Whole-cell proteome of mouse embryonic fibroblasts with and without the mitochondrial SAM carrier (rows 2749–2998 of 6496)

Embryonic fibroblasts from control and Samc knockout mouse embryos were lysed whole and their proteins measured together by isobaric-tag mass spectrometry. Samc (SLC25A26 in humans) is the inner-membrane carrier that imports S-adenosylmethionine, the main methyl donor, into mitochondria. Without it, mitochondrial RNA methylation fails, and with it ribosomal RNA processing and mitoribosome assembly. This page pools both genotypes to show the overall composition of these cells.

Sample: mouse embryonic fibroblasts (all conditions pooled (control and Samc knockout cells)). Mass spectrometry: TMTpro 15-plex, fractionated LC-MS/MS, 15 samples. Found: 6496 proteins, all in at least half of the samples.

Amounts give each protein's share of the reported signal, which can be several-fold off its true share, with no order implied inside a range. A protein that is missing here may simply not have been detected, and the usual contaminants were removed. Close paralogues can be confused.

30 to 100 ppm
Aak1 [Q3UHJ0]
Abraxas2 [Q3TCJ1]
Acp6 [Q8BP40]
Acsl4 [Q9QUJ7]
Afap1 [Q80YS6]
Afg3l1 [Q920A7]
Agpat4 [Q8K4X7]
Ahsa2 [Q8N9S3]
Aldh3a2 [P47740]
Amot [Q8VHG2]
Ap1s1 [P61967]
Apaf1 [O88879]
Arf6 [P62331]
Arl6ip5 [Q8R5J9]
Armt1 [A6H630]
Atp5pf [P97450]
Babam1 [Q3UI43]
Babam2 [Q8K3W0]
Bag5 [Q8CI32]
Bcat2 [O35855]
Becn1 [O88597]
Btf3l4 [Q9CQH7]
Camk2g [Q923T9]
Cask [O70589]
Casp7 [P97864]
Ccdc12 [Q8R344]
Ccdc86 [Q9JJ89]
Ccn2 [P29268]
Cdh2 [P15116]
Cdk12 [Q14AX6]
Cep131 [Q62036]
Cfl2 [P45591]
Chtf18 [Q8BIW9]
Ckb [Q04447]
Cnpy2 [Q9QXT0]
Cnpy3 [Q9DAU1]
Cog1 [Q9Z160]
Cog7 [Q3UM29]
Cog8 [Q9JJA2]
Col6a2 [Q02788]
Commd10 [Q8JZY2]
Commd2 [Q8BXC6]
Commd3 [Q63829]
Cops8 [Q8VBV7]
Cpd [O89001]
Csad [Q9DBE0]
Cst3 [P21460]
Ctcf [Q61164]
Cwc15 [Q9JHS9]
Cyb5a [P56395]
Cyb5b [Q9CQX2]
Dap [Q91XC8]
Dcaf1 [Q80TR8]
Dcaf8 [Q8N7N5]
Dctn3 [Q9Z0Y1]
Dennd10 [Q9D8N2]
Diaph2 [O70566]
Dicer1 [Q8R418]
Dlgap5 [Q8K4R9]
Ech1 [O35459]
Edem3 [Q2HXL6]
Eef2k [O08796]
Eefsec [Q9JHW4]
Ehbp1 [Q69ZW3]
Eif1/Eif1b [P48024]
Eif2ak2 [Q03963]
Emc2 [Q9CRD2]
Eppk1 [Q8R0W0]
Ethe1 [Q9DCM0]
Ext2 [P70428]
Ezh2 [Q61188]
Fam114a2 [Q8VE88]
Fech [P22315]
Fkbp11 [Q9D1M7]
Fkbp2 [P45878]
Gabarapl2 [P60521]
Git2 [Q9JLQ2]
Gle1 [Q8R322]
Gpatch4 [Q3TFK5]
Gpx4 [O70325]
Haus4 [Q8BFT2]
Hdac6 [Q9Z2V5]
Herc1 [E9PZP8]
Hexa [P29416]
Hexim1 [Q8R409]
Hmgn5 [Q9JL35]
Hnrnph2 [P70333]
Hspbp1 [Q99P31]
Htra2 [Q9JIY5]
Ifrd1 [P19182]
Ikbkg [O88522]
Impact [O55091]
Impdh1 [P50096]
Ints2 [Q80UK8]
Ints4 [Q8CIM8]
Iscu [Q9D7P6]
Jpt1 [P97825]
Knstrn [Q9D9Z1]
Kpna1 [Q60960]
Leo1 [Q5XJE5]
Lias [Q99M04]
Lin7c [O88952]
Lrch2 [Q3UMG5]
Lrrc58 [Q3UGP9]
Luc7l [Q9CYI4]
Lypla2 [Q9WTL7]
Man1b1 [A2AJ15]
Man2b2 [O54782]
Map6 [Q7TSJ2]
Mark3 [Q03141]
Mavs [Q8VCF0]
Mbnl1 [Q9JKP5]
Med16 [Q6PGF3]
Med8 [Q9D7W5]
Melk [Q61846]
Mettl16 [Q9CQG2]
Mfn1 [Q811U4]
Mgat1 [P27808]
Mocs3 [A2BDX3]
Morc3 [F7BJB9]
Morf4l1 [P60762]
Mphosph6 [Q9D1Q1]
Mrpl47 [Q8K2Y7]
Mrps27 [Q8BK72]
Mrps35 [Q8BJZ4]
Mtr [A6H5Y3]
Mvb12a [Q78HU3]
Mxra8 [Q9DBV4]
Myo6 [Q64331]
Myo7a [P97479]
Ndel1 [Q9ERR1]
Ndufb10 [Q9DCS9]
Ndufs3 [Q9DCT2]
Nedd8 [P29595]
Nfs1 [Q9Z1J3]
Nipsnap3b [Q9CQE1]
Nkrf [Q8BY02]
Nktr [P30415]
Nop9 [Q8BMC4]
Notch2 [O35516]
Npr3 [P70180]
Nptn [P97300]
Nsd3 [Q6P2L6]
Nsmce3 [Q9CPR8]
Nsun5 [Q8K4F6]
Optn [Q8K3K8]
Osbpl8 [B9EJ86]
Ostf1 [Q62422]
Pacsin3 [Q99JB8]
Parg [O88622]
Pcca [Q91ZA3]
Pdcd5 [P56812]
Pdlim2 [Q8R1G6]
Pdlim4 [P70271]
Peak1 [Q69Z38]
Phc2 [Q9QWH1]
Phf6 [Q9D4J7]
Phpt1 [Q9DAK9]
Pik3c3 [Q6PF93]
Pip4k2c [Q91XU3]
Pip5k1a [P70182]
Pkn1 [P70268]
Plekha5 [E9Q6H8]
Pola2 [P33611]
Polr3a [B2RXC6]
Ppm1f [Q8CGA0]
Ppp3r1 [Q63810]
Ppt1 [O88531]
Psmg2 [Q9EST4]
Q3TQI7 (Splicing factor C9orf78 homolog)
Q6PIU9 (Uncharacterized protein FLJ45252 homolog)
Q91V76 (Ester hydrolase C11orf54 homolog)
Rab12 [P35283]
Rab1b [Q9D1G1]
Rab35 [Q6PHN9]
Ralb [Q9JIW9]
Rbm34 [Q8C5L7]
Rela [Q04207]
Rer1 [Q9CQU3]
Rexo4 [Q6PAQ4]
Rint1 [Q8BZ36]
Rpa2 [Q62193]
Rpl29 [P47915]
Rprd1a [Q8VDS4]
Rprd2 [Q6NXI6]
Rraga/Rragb [Q80X95]
Rrp36 [Q3UFY0]
Rufy1 [Q8BIJ7]
Samd9l [Q69Z37]
Sar1a [P36536]
Scyl2 [Q8CFE4]
Sde2 [Q8K1J5]
Sec61b [Q9CQS8]
Setd7 [Q8VHL1]
Sfxn1 [Q99JR1]
Sfxn3 [Q91V61]
Sipa1 [P46062]
Slc38a10 [Q5I012]
Slit2 [Q9R1B9]
Smad4 [P97471]
Smg8 [Q8VE18]
Snrpg [P62309]
Snx17 [Q8BVL3]
Snx18 [Q91ZR2]
Sra1 [Q80VJ2]
Srbd1 [Q497V5]
Srp9 [P49962]
Srsf10 [Q9R0U0]
Stag1 [Q9D3E6]
Stk10 [O55098]
Ston1 [Q8CDJ8]
Strip1 [Q8C079]
Stx18 [Q8VDS8]
Stx4 [P70452]
Stx5 [Q8K1E0]
Stx7 [O70439]
Stx8 [O88983]
Sub1 [P11031]
Syap1 [Q9D5V6]
Tacc1 [Q6Y685]
Tacc2 [Q9JJG0]
Tbc1d1 [Q60949]
Tbc1d10b [Q8BHL3]
Tbx15 [O70306]
Tdrd7 [Q8K1H1]
Tgs1 [Q923W1]
Thoc6 [Q5U4D9]
Timm8b [P62077]
Tma16 [Q9CR02]
Tmed9 [Q99KF1]
Tmem209 [Q8BRG8]
Tom1 [O88746]
Tpd52 [Q62393]
Trim16 [Q99PP9]
Trim33 [Q99PP7]
Trmt6 [Q8CE96]
Tsc22d2 [E9Q7M2]
Ubxn7 [Q6P5G6]
Upf2 [A2AT37]
Upf3b [Q3ULL6]
Usp16 [Q99LG0]
Utp25 [Q8BTT6]
Wdfy1 [E9Q4P1]
Wtap [Q9ER69]
Ythdf1 [P59326]
Zc2hc1a [Q8BJH1]
Zc3hc1 [Q80YV2]
Znf512 [Q69Z99]
Zranb2 [Q9R020]
Zwint [Q9CQU5]